## Chlorocebus sabaeus PPIE, Peptidyl-prolyl cis-trans isomerase E

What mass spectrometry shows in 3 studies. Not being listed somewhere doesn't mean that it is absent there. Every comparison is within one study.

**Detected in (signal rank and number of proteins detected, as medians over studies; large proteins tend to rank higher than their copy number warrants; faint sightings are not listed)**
• Vero E6 cells (Chlorocebus sabaeus with Severe acute respiratory syndrome coronavirus 2); #810 of 5200 (2 studies, 380 to 1200)
• Vero E6 cells; #1000 of 5100 (2 studies, 330 to 1800)
• COS-7 cells; #1400 of 7900 (1 study)